# LPS-assembly lipoprotein LptE (lptE), Bordetella pertussis

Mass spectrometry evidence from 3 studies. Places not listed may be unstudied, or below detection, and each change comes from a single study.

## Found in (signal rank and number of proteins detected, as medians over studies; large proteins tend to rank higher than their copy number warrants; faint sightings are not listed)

cultured cells	rank 630 of 1500 (3 studies, 290 to 700)

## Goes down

Bordetella pertussis Tohama I cultured in Steiner-Scholte medium | hfq deletion vs wild type, both in iron-depleted medium | quantified only in WT iron-depleted (n=4)
Bordetella pertussis Tohama I cultured in Steiner-Scholte medium | iron-depleted vs iron-replete medium, hfq mutant | quantified only in hfq mutant iron-replete (n=4)